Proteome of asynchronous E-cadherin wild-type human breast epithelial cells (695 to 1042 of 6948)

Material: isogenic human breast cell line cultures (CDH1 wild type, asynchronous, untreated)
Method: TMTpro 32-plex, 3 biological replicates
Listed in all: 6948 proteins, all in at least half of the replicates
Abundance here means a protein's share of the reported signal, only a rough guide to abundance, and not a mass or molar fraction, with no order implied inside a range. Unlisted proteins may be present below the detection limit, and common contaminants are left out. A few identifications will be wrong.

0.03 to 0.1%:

| Gene name | Accession | Description |
| --- | --- | --- |
| ACAT2 | Q9BWD1 | Acetyl-CoA acetyltransferase, cytosolic |
| ACOT7 | O00154 | Cytosolic acyl coenzyme A thioester hydrolase |
| ADAR | P55265 | Double-stranded RNA-specific adenosine deaminase |
| AFDN | P55196 | Afadin |
| AIMP2 | Q13155 | Aminoacyl tRNA synthase complex-interacting multifunctional protein 2 |
| AKAP1 | Q92667 | A-kinase anchor protein 1, mitochondrial |
| AKAP8 | O43823 | A-kinase anchor protein 8 |
| ALDH9A1 | P49189 | 4-trimethylaminobutyraldehyde dehydrogenase |
| ANK3 | Q12955 | Ankyrin-3 |
| ANXA3 | P12429 | Annexin A3 |
| ARAP3 | Q8WWN8 | Arf-GAP with Rho-GAP domain, ANK repeat and PH domain-containing protein 3 |
| ARFGAP1 | Q8N6T3 | ADP-ribosylation factor GTPase-activating protein 1 |
| ATG7 | O95352 | Ubiquitin-like modifier-activating enzyme ATG7 |
| ATP13A1 | Q9HD20 | Endoplasmic reticulum transmembrane helix translocase |
| ATRX | P46100 | Transcriptional regulator ATRX |
| BAG3 | O95817 | BAG family molecular chaperone regulator 3 |
| BAIAP2 | Q9UQB8 | BAR/IMD domain-containing adapter protein 2 |
| BIRC6 | Q9NR09 | Dual E2 ubiquitin-conjugating enzyme/E3 ubiquitin-protein ligase BIRC6 |
| BOD1L1 | Q8NFC6 | Biorientation of chromosomes in cell division protein 1-like 1 |
| BPNT1 | O95861 | 3'(2'),5'-bisphosphate nucleotidase 1 |
| CAPRIN1 | Q14444 | Caprin-1 |
| CARMIL1 | Q5VZK9 | F-actin-uncapping protein LRRC16A |
| CAVIN2 | O95810 | Caveolae-associated protein 2 |
| CBR1 | P16152 | Carbonyl reductase [NADPH] 1 |
| CCAR1 | Q8IX12 | Cell division cycle and apoptosis regulator protein 1 |
| CD2AP | Q9Y5K6 | CD2-associated protein |
| CDK1 | P06493 | Cyclin-dependent kinase 1 |
| CDK12 | Q9NYV4 | Cyclin-dependent kinase 12 |
| CHD4 | Q14839 | Chromodomain-helicase-DNA-binding protein 4 |
| CKAP5 | Q14008 | Cytoskeleton-associated protein 5 |
| COBLL1 | Q53SF7 | Cordon-bleu protein-like 1 |
| CS | O75390 | Citrate synthase, mitochondrial |
| CSDE1 | O75534 | Cold shock domain-containing protein E1 |
| CSNK2A1 | P68400 | Casein kinase II subunit alpha |
| CTPS1 | P17812 | CTP synthase 1 |
| CUL4A | Q13619 | Cullin-4A |
| CYB5R3 | P00387 | NADH-cytochrome b5 reductase 3 |
| DARS2 | Q6PI48 | Aspartate--tRNA ligase, mitochondrial |
| DDOST | P39656 | Dolichyl-diphosphooligosaccharide--protein glycosyltransferase 48 kDa subunit |
| DDX42 | Q86XP3 | ATP-dependent RNA helicase DDX42 |
| DGKA | P23743 | Diacylglycerol kinase alpha |
| DHRS7 | Q9Y394 | Dehydrogenase/reductase SDR family member 7 |
| DIP2B | Q9P265 | Disco-interacting protein 2 homolog B |
| DKC1 | O60832 | H/ACA ribonucleoprotein complex subunit DKC1 |
| DNAJC13 | O75165 | DnaJ homolog subfamily C member 13 |
| DOCK7 | Q96N67 | Dedicator of cytokinesis protein 7 |
| DSG2 | Q14126 | Desmoglein-2 |
| DYNC1LI2 | O43237 | Cytoplasmic dynein 1 light intermediate chain 2 |
| ECI2 | O75521 | Enoyl-CoA delta isomerase 2 |
| EDC4 | Q6P2E9 | Enhancer of mRNA-decapping protein 4 |
| EEA1 | Q15075 | Early endosome antigen 1 |
| EGFR | P00533 | Epidermal growth factor receptor |
| EIF3E | P60228 | Eukaryotic translation initiation factor 3 subunit E |
| EIF3G | O75821 | Eukaryotic translation initiation factor 3 subunit G |
| EIF3I | Q13347 | Eukaryotic translation initiation factor 3 subunit I |
| EIF3L | Q9Y262 | Eukaryotic translation initiation factor 3 subunit L |
| EIF3M | Q7L2H7 | Eukaryotic translation initiation factor 3 subunit M |
| EIF4EBP1 | Q13541 | Eukaryotic translation initiation factor 4E-binding protein 1 |
| ESF1 | Q9H501 | ESF1 homolog |
| FHL2 | Q14192 | Four and a half LIM domains protein 2 |
| FRYL | O94915 | Protein furry homolog-like |
| FUBP1 | Q96AE4 | Far upstream element-binding protein 1 |
| FXR1 | P51114 | RNA-binding protein FXR1 |
| G6PD | P11413 | Glucose-6-phosphate 1-dehydrogenase |
| GARS1 | P41250 | Glycine--tRNA ligase |
| GDI2 | P50395 | Rab GDP dissociation inhibitor beta |
| GNL2 | Q13823 | Nucleolar GTP-binding protein 2 |
| GRHPR | Q9UBQ7 | Glyoxylate reductase/hydroxypyruvate reductase |
| GSN | P06396 | Gelsolin |
| GSR | P00390 | Glutathione reductase, mitochondrial |
| GSS | P48637 | Glutathione synthetase |
| HM13 | Q8TCT9 | Signal peptide peptidase |
| HNRNPD | Q14103 | Heterogeneous nuclear ribonucleoprotein D0 |
| HNRNPUL1 | Q9BUJ2 | Heterogeneous nuclear ribonucleoprotein U-like protein 1 |
| HSDL2 | Q6YN16 | Hydroxysteroid dehydrogenase-like protein 2 |
| HSPA4L | O95757 | Heat shock 70 kDa protein 4L |
| HSPB1 | P04792 | Heat shock protein beta-1 |
| IFI16 | Q16666 | Gamma-interferon-inducible protein 16 |
| IL1A | P01583 | Interleukin-1 alpha |
| IPO9 | Q96P70 | Importin-9 |
| IQGAP3 | Q86VI3 | Ras GTPase-activating-like protein IQGAP3 |
| IRF2BP2 | Q7Z5L9 | Interferon regulatory factor 2-binding protein 2 |
| KHDRBS1 | Q07666 | KH domain-containing, RNA-binding, signal transduction-associated protein 1 |
| KIF21A | Q7Z4S6 | Kinesin-like protein KIF21A |
| LAD1 | O00515 | Ladinin-1 |
| LAMC1 | P11047 | Laminin subunit gamma-1 |
| LIG1 | P18858 | DNA ligase 1 |
| LMAN2 | Q12907 | Vesicular integral-membrane protein VIP36 |
| LPCAT1 | Q8NF37 | Lysophosphatidylcholine acyltransferase 1 |
| LSM8 | O95777 | U6 snRNA-associated Sm-like protein LSm8 |
| MACROH2A1 | O75367 | Core histone macro-H2A.1 |
| MAP7D1 | Q3KQU3 | MAP7 domain-containing protein 1 |
| MCM3AP | O60318 | Germinal-center associated nuclear protein |
| MCM5 | P33992 | DNA replication licensing factor MCM5 |
| MCM6 | Q14566 | DNA replication licensing factor MCM6 |
| METTL13 | Q8N6R0 | eEF1A lysine and N-terminal methyltransferase |
| MMS19 | Q96T76 | MMS19 nucleotide excision repair protein homolog |
| MTREX | P42285 | Exosome RNA helicase MTR4 |
| MYO1D | O94832 | Unconventional myosin-Id |
| NAXE | Q8NCW5 | NAD(P)H-hydrate epimerase |
| NCAPD2 | Q15021 | Condensin complex subunit 1 |
| NCAPG | Q9BPX3 | Condensin complex subunit 3 |
| NCBP1 | Q09161 | Nuclear cap-binding protein subunit 1 |
| NHLRC2 | Q8NBF2 | NHL repeat-containing protein 2 |
| NIT2 | Q9NQR4 | Omega-amidase NIT2 |
| NMD3 | Q96D46 | 60S ribosomal export protein NMD3 |
| NNT | Q13423 | NAD(P) transhydrogenase, mitochondrial |
| NOC3L | Q8WTT2 | Nucleolar complex protein 3 homolog |
| NSDHL | Q15738 | Sterol-4-alpha-carboxylate 3-dehydrogenase, decarboxylating |
| NUDCD1 | Q96RS6 | NudC domain-containing protein 1 |
| NUP133 | Q8WUM0 | Nuclear pore complex protein Nup133 |
| NUP155 | O75694 | Nuclear pore complex protein Nup155 |
| NUP37 | Q8NFH4 | Nucleoporin Nup37 |
| NVL | O15381 | Nuclear valosin-containing protein-like |
| OGT | O15294 | UDP-N-acetylglucosamine--peptide N-acetylglucosaminyltransferase 110 kDa subunit |
| OPA1 | O60313 | Dynamin-like GTPase OPA1, mitochondrial |
| OSBP | P22059 | Oxysterol-binding protein 1 |
| OSBPL3 | Q9H4L5 | Oxysterol-binding protein-related protein 3 |
| PAF1 | Q8N7H5 | RNA polymerase II-associated factor 1 homolog |
| PATJ | Q8NI35 | InaD-like protein |
| PES1 | O00541 | Pescadillo homolog |
| PFAS | O15067 | Phosphoribosylformylglycinamidine synthase |
| PGAM1 | P18669 | Phosphoglycerate mutase 1 |
| PHAX | Q9H814 | Phosphorylated adapter RNA export protein |
| PHB1 | P35232 | Prohibitin 1 |
| PITPNB | P48739 | Phosphatidylinositol transfer protein beta isoform |
| PLS1 | Q14651 | Plastin-1 |
| PMPCA | Q10713 | Mitochondrial-processing peptidase subunit alpha |
| PMPCB | O75439 | Mitochondrial-processing peptidase subunit beta |
| PPAT | Q06203 | Amidophosphoribosyltransferase |
| PRMT5 | O14744 | Protein arginine N-methyltransferase 5 |
| PRP4K | Q13523 | Serine/threonine-protein kinase PRP4 homolog |
| PRPF3 | O43395 | U4/U6 small nuclear ribonucleoprotein Prp3 |
| PRPF40A | O75400 | Pre-mRNA-processing factor 40 homolog A |
| PRRC2A | P48634 | Protein PRRC2A |
| PSMB5 | P28074 | Proteasome subunit beta type-5 |
| PSMD6 | Q15008 | 26S proteasome non-ATPase regulatory subunit 6 |
| RABGAP1 | Q9Y3P9 | Rab GTPase-activating protein 1 |
| RBM17 | Q96I25 | Splicing factor 45 |
| RBM26 | Q5T8P6 | RNA-binding protein 26 |
| RCC2 | Q9P258 | Protein RCC2 |
| RECQL | P46063 | ATP-dependent DNA helicase Q1 |
| RIN1 | Q13671 | Ras and Rab interactor 1 |
| RNH1 | P13489 | Ribonuclease inhibitor |
| ROCK1 | Q13464 | Rho-associated protein kinase 1 |
| RPL13A | P40429 | Large ribosomal subunit protein uL13 |
| RPL24 | P83731 | Large ribosomal subunit protein eL24 |
| RPL6 | Q02878 | Large ribosomal subunit protein eL6 |
| RPL7L1 | Q6DKI1 | Ribosomal protein uL30-like |
| RPS11 | P62280 | Small ribosomal subunit protein uS17 |
| RPS2 | P15880 | Small ribosomal subunit protein uS5 |
| RPS25 | P62851 | Small ribosomal subunit protein eS25 |
| RRM2 | P31350 | Ribonucleoside-diphosphate reductase subunit M2 |
| RRP1B | Q14684 | Ribosomal RNA processing protein 1 homolog B |
| SAE1 | Q9UBE0 | SUMO-activating enzyme subunit 1 |
| SBDS | Q9Y3A5 | Ribosome maturation protein SBDS |
| SBNO1 | A3KN83 | Protein strawberry notch homolog 1 |
| SCYL1 | Q96KG9 | N-terminal kinase-like protein |
| SEC16A | O15027 | Protein transport protein Sec16A |
| SEC23IP | Q9Y6Y8 | SEC23-interacting protein |
| SFPQ | P23246 | Splicing factor, proline- and glutamine-rich |
| SHTN1 | A0MZ66 | Shootin-1 |
| SKIC2 | Q15477 | Superkiller complex protein 2 |
| SLC25A6 | P12236 | ADP/ATP translocase 3 |
| SLC7A5 | Q01650 | Large neutral amino acids transporter small subunit 1 |
| SMARCC2 | Q8TAQ2 | SWI/SNF complex subunit SMARCC2 |
| SMC4 | Q9NTJ3 | Structural maintenance of chromosomes protein 4 |
| SNCG | O76070 | Gamma-synuclein |
| SNRPD2 | P62316 | Small nuclear ribonucleoprotein Sm D2 |
| SNW1 | Q13573 | SNW domain-containing protein 1 |
| SQOR | Q9Y6N5 | Sulfide:quinone oxidoreductase, mitochondrial |
| SSB | P05455 | Lupus La protein |
| SSBP1 | Q04837 | Single-stranded DNA-binding protein, mitochondrial |
| STAM | Q92783 | Signal transducing adapter molecule 1 |
| STOM | P27105 | Stomatin |
| SVIL | O95425 | Supervillin |
| TALDO1 | P37837 | Transaldolase |
| TANC1 | Q9C0D5 | Protein TANC1 |
| TANGO6 | Q9C0B7 | Transport and Golgi organization protein 6 homolog |
| TBL3 | Q12788 | Transducin beta-like protein 3 |
| TBRG4 | Q969Z0 | FAST kinase domain-containing protein 4 |
| TES | Q9UGI8 | Testin |
| THOC2 | Q8NI27 | THO complex subunit 2 |
| TMEM165 | Q9HC07 | Putative divalent cation/proton antiporter TMEM165 |
| TMX3 | Q96JJ7 | Protein disulfide-isomerase TMX3 |
| TNS4 | Q8IZW8 | Tensin-4 |
| TOMM40 | O96008 | Mitochondrial import receptor subunit TOM40 homolog |
| TOR1AIP1 | Q5JTV8 | Torsin-1A-interacting protein 1 |
| TPX2 | Q9ULW0 | Targeting protein for Xklp2 |
| TRIP12 | Q14669 | E3 ubiquitin-protein ligase TRIP12 |
| TRRAP | Q9Y4A5 | Transformation/transcription domain-associated protein |
| TTC1 | Q99614 | Tetratricopeptide repeat protein 1 |
| U2SURP | O15042 | U2 snRNP-associated SURP motif-containing protein |
| UBA3 | Q8TBC4 | NEDD8-activating enzyme E1 catalytic subunit |
| UBE2I | P63279 | SUMO-conjugating enzyme UBC9 |
| UGGT1 | Q9NYU2 | UDP-glucose:glycoprotein glucosyltransferase 1 |
| URB1 | O60287 | Nucleolar pre-ribosomal-associated protein 1 |
| USP24 | Q9UPU5 | Ubiquitin carboxyl-terminal hydrolase 24 |
| VPS35 | Q96QK1 | Vacuolar protein sorting-associated protein 35 |
| WAPL | Q7Z5K2 | Wings apart-like protein homolog |
| WNK1 | Q9H4A3 | Serine/threonine-protein kinase WNK1 |
| XAB2 | Q9HCS7 | Pre-mRNA-splicing factor SYF1 |
| XDH | P47989 | Xanthine dehydrogenase/oxidase |
| XPNPEP1 | Q9NQW7 | Xaa-Pro aminopeptidase 1 |
| YWHAB | P31946 | 14-3-3 protein beta/alpha |
| ZFR | Q96KR1 | Zinc finger RNA-binding protein |
| ZMPSTE24 | O75844 | CAAX prenyl protease 1 homolog |
| ZPR1 | O75312 | Zinc finger protein ZPR1 |
| ZYX | Q15942 | Zyxin |

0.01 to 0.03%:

| Gene | Accession | Description |
| --- | --- | --- |
| ACTR10 | Q9NZ32 | Actin-related protein 10 |
| ACY1 | Q03154 | Aminoacylase-1 |
| ADK | P55263 | Adenosine kinase |
| ADNP | Q9H2P0 | Activity-dependent neuroprotector homeobox protein |
| AFG2B | Q9BVQ7 | ATPase family gene 2 protein homolog B |
| AFG3L2 | Q9Y4W6 | Mitochondrial inner membrane m-AAA protease component AFG3L2 |
| AGL | P35573 | Glycogen debranching enzyme |
| AP1B1 | Q10567 | AP-1 complex subunit beta-1 |
| AP2B1 | P63010 | AP-2 complex subunit beta |
| APEH | P13798 | Acylamino-acid-releasing enzyme |
| ARHGEF2 | Q92974 | Rho guanine nucleotide exchange factor 2 |
| ARMT1 | Q9H993 | Damage-control phosphatase ARMT1 |
| ARPC2 | O15144 | Actin-related protein 2/3 complex subunit 2 |
| ASPH | Q12797 | Aspartyl/asparaginyl beta-hydroxylase |
| ASS1 | P00966 | Argininosuccinate synthase |
| ATP5PD | O75947 | ATP synthase peripheral stalk subunit d, mitochondrial |
| BAIAP2L1 | Q9UHR4 | BAR/IMD domain-containing adapter protein 2-like 1 |
| BAZ1B | Q9UIG0 | Tyrosine-protein kinase BAZ1B |
| BSG | P35613 | Basigin |
| BTAF1 | O14981 | TATA-binding protein-associated factor 172 |
| CDC42BPB | Q9Y5S2 | Serine/threonine-protein kinase MRCK beta |
| CHORDC1 | Q9UHD1 | Cysteine and histidine-rich domain-containing protein 1 |
| CKMT1A | P12532 | Creatine kinase U-type, mitochondrial |
| COPS4 | Q9BT78 | COP9 signalosome complex subunit 4 |
| CORO1C | Q9ULV4 | Coronin-1C |
| CTTN | Q14247 | Src substrate cortactin |
| CUL3 | Q13618 | Cullin-3 |
| CYP51A1 | Q16850 | Lanosterol 14-alpha demethylase |
| DCTPP1 | Q9H773 | dCTP pyrophosphatase 1 |
| DDX20 | Q9UHI6 | Probable ATP-dependent RNA helicase DDX20 |
| DDX23 | Q9BUQ8 | Probable ATP-dependent RNA helicase DDX23 |
| DDX51 | Q8N8A6 | ATP-dependent RNA helicase DDX51 |
| DLG1 | Q12959 | Disks large homolog 1 |
| DUS3L | Q96G46 | tRNA-dihydrouridine(47) synthase [NAD(P)(+)]-like |
| EFL1 | Q7Z2Z2 | Elongation factor-like GTPase 1 |
| EIF2D | P41214 | Eukaryotic translation initiation factor 2D |
| EIF3F | O00303 | Eukaryotic translation initiation factor 3 subunit F |
| EIF5 | P55010 | Eukaryotic translation initiation factor 5 |
| EPHA2 | P29317 | Ephrin type-A receptor 2 |
| EPS15L1 | Q9UBC2 | Epidermal growth factor receptor substrate 15-like 1 |
| ESYT2 | A0FGR8 | Extended synaptotagmin-2 |
| FANCI | Q9NVI1 | Fanconi anemia group I protein |
| FASTKD2 | Q9NYY8 | FAST kinase domain-containing protein 2, mitochondrial |
| GBP1 | P32455 | Guanylate-binding protein 1 |
| GOLGA2 | Q08379 | Golgin subfamily A member 2 |
| GPHN | Q9NQX3 | Gephyrin |
| GTF3C1 | Q12789 | General transcription factor 3C polypeptide 1 |
| HMOX2 | P30519 | Heme oxygenase 2 |
| HNRNPH3 | P31942 | Heterogeneous nuclear ribonucleoprotein H3 |
| HSD17B12 | Q53GQ0 | Very-long-chain 3-oxoacyl-CoA reductase |
| KDM1A | O60341 | Lysine-specific histone demethylase 1A |
| KDM3B | Q7LBC6 | Lysine-specific demethylase 3B |
| KIF20B | Q96Q89 | Kinesin-like protein KIF20B |
| LARP7 | Q4G0J3 | La-related protein 7 |
| LUZP1 | Q86V48 | Leucine zipper protein 1 |
| MAVS | Q7Z434 | Mitochondrial antiviral-signaling protein |
| MCCC2 | Q9HCC0 | Methylcrotonoyl-CoA carboxylase beta chain, mitochondrial |
| MOCOS | Q96EN8 | Molybdenum cofactor sulfurase |
| NAE1 | Q13564 | NEDD8-activating enzyme E1 regulatory subunit |
| NLN | Q9BYT8 | Neurolysin, mitochondrial |
| NOA1 | Q8NC60 | Nitric oxide-associated protein 1 |
| NOL11 | Q9H8H0 | Nucleolar protein 11 |
| NOP53 | Q9NZM5 | Ribosome biogenesis protein NOP53 |
| NOP9 | Q86U38 | Nucleolar protein 9 |
| NUP188 | Q5SRE5 | Nucleoporin NUP188 |
| NUP205 | Q92621 | Nuclear pore complex protein Nup205 |
| OGFR | Q9NZT2 | Opioid growth factor receptor |
| OTUB1 | Q96FW1 | Ubiquitin thioesterase OTUB1 |
| OXCT1 | P55809 | Succinyl-CoA:3-ketoacid coenzyme A transferase 1, mitochondrial |
| PALM2AKAP2 | Q9Y2D5 | PALM2-AKAP2 fusion protein |
| PARP14 | Q460N5 | Protein mono-ADP-ribosyltransferase PARP14 |
| PDHB | P11177 | Pyruvate dehydrogenase E1 component subunit beta, mitochondrial |
| PDLIM1 | O00151 | PDZ and LIM domain protein 1 |
| PDXDC1 | Q6P996 | Pyridoxal-dependent decarboxylase domain-containing protein 1 |
| PEBP1 | P30086 | Phosphatidylethanolamine-binding protein 1 |
| PFDN2 | Q9UHV9 | Prefoldin subunit 2 |
| PI4KA | P42356 | Phosphatidylinositol 4-kinase alpha |
| PIK3R4 | Q99570 | Phosphoinositide 3-kinase regulatory subunit 4 |
| PKN2 | Q16513 | Serine/threonine-protein kinase N2 |
| PLEKHA5 | Q9HAU0 | Pleckstrin homology domain-containing family A member 5 |
| POLR2B | P30876 | DNA-directed RNA polymerase II subunit RPB2 |
| PPL | O60437 | Periplakin |
| PRMT3 | O60678 | Protein arginine N-methyltransferase 3 |
| PSMB3 | P49720 | Proteasome subunit beta type-3 |
| PSMB8 | P28062 | Proteasome subunit beta type-8 |
| PSME2 | Q9UL46 | Proteasome activator complex subunit 2 |
| PTCD3 | Q96EY7 | Small ribosomal subunit protein mS39 |
| PTK2B | Q14289 | Protein-tyrosine kinase 2-beta |
| PTPN11 | Q06124 | Tyrosine-protein phosphatase non-receptor type 11 |
| PUS7 | Q96PZ0 | Pseudouridylate synthase 7 homolog |
| RAE1 | P78406 | mRNA export factor RAE1 |
| RBBP6 | Q7Z6E9 | E3 ubiquitin-protein ligase RBBP6 |
| RBM28 | Q9NW13 | RNA-binding protein 28 |
| RPAP1 | Q9BWH6 | RNA polymerase II-associated protein 1 |
| RPAP3 | Q9H6T3 | RNA polymerase II-associated protein 3 |
| RPL37A | P61513 | Large ribosomal subunit protein eL43 |
| RPS14 | P62263 | Small ribosomal subunit protein uS11 |
| RPS6 | P62753 | Small ribosomal subunit protein eS6 |
| RSU1 | Q15404 | Ras suppressor protein 1 |
| RTRAF | Q9Y224 | RNA transcription, translation and transport factor protein |
| S100A11 | P31949 | Protein S100-A11 |
| SCRIB | Q14160 | Protein scribble homolog |
| SERPINB1 | P30740 | Leukocyte elastase inhibitor |
| SH3KBP1 | Q96B97 | SH3 domain-containing kinase-binding protein 1 |
| SHMT2 | P34897 | Serine hydroxymethyltransferase, mitochondrial |
| SLC25A12 | O75746 | Electrogenic aspartate/glutamate antiporter SLC25A12, mitochondrial |
| SLMAP | Q14BN4 | Sarcolemmal membrane-associated protein |
| SLTM | Q9NWH9 | SAFB-like transcription modulator |
| SMU1 | Q2TAY7 | WD40 repeat-containing protein SMU1 |
| SNRNP70 | P08621 | U1 small nuclear ribonucleoprotein 70 kDa |
| SNRPB | P14678 | Small nuclear ribonucleoprotein-associated proteins B and B' |
| SNX1 | Q13596 | Sorting nexin-1 |
| SORD | Q00796 | Sorbitol dehydrogenase |
| SRM | P19623 | Spermidine synthase |
| SRPK2 | P78362 | SRSF protein kinase 2 |
| SRPRB | Q9Y5M8 | Signal recognition particle receptor subunit beta |
| STAT3 | P40763 | Signal transducer and activator of transcription 3 |
| STRAP | Q9Y3F4 | Serine-threonine kinase receptor-associated protein |
| STXBP2 | Q15833 | Syntaxin-binding protein 2 |
| SUCLG1 | P53597 | Succinate--CoA ligase [ADP/GDP-forming] subunit alpha, mitochondrial |
| SUPT16H | Q9Y5B9 | FACT complex subunit SPT16 |
| TBL1XR1 | Q9BZK7 | F-box-like/WD repeat-containing protein TBL1XR1 |
| THOC3 | Q96J01 | THO complex subunit 3 |
| TJP2 | Q9UDY2 | Tight junction protein 2 |
| TOP2A | P11388 | DNA topoisomerase 2-alpha |
| TOR1AIP2 | Q8NFQ8 | Torsin-1A-interacting protein 2 |
| TPD52L2 | O43399 | Tumor protein D54 |
| TTC27 | Q6P3X3 | Tetratricopeptide repeat protein 27 |
| TUBA1C | Q9BQE3 | Tubulin alpha-1C chain |
| TWF1 | Q12792 | Twinfilin-1 |
| TXNRD1 | Q16881 | Thioredoxin reductase 1, cytoplasmic |
| UBE2O | Q9C0C9 | (E3-independent) E2 ubiquitin-conjugating enzyme |
| UBE3A | Q05086 | Ubiquitin-protein ligase E3A |
| UHRF1 | Q96T88 | E3 ubiquitin-protein ligase UHRF1 |
| UMPS | P11172 | Uridine 5'-monophosphate synthase |
| WARS1 | P23381 | Tryptophan--tRNA ligase, cytoplasmic |
| WDR36 | Q8NI36 | WD repeat-containing protein 36 |
| YBX1 | P67809 | Y-box-binding protein 1 |
| ZC3H15 | Q8WU90 | Zinc finger CCCH domain-containing protein 15 |